Candida albicans Putative phosphomutase (orf19.14101)

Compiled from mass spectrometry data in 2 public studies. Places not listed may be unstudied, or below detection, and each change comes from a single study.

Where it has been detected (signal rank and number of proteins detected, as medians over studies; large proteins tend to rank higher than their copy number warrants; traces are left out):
  cultured cells: #460 of 3300 (1 study)
  bone marrow-derived macrophages (Mus musculus with Candida albicans): #3500 of 9300 (1 study)

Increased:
  Candida albicans SC5314 cells | YNB-NAG vs YNB minimal medium | 1.9× (n=4)

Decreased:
  Candida albicans SC5314 cells | Spider medium vs YNB minimal medium | 1.7× (n=4)